## Danio rerio gc – Gc-globulin [A0A0R4ITN2]

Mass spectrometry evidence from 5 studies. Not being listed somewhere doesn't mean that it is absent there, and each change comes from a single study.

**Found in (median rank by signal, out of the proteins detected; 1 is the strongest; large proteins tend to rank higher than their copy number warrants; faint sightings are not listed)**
- sperm; rank 530 of 4700 (1 study)
- gastrointestinal tract; rank 800 of 1700 (1 study)
- atrium; rank 1600 of 5300 (1 study)
- eye; rank 1400 of 2700 (1 study)
- ventricle; rank 2100 of 5000 (1 study)
- larval trunk; rank 3000 of 6800 (1 study)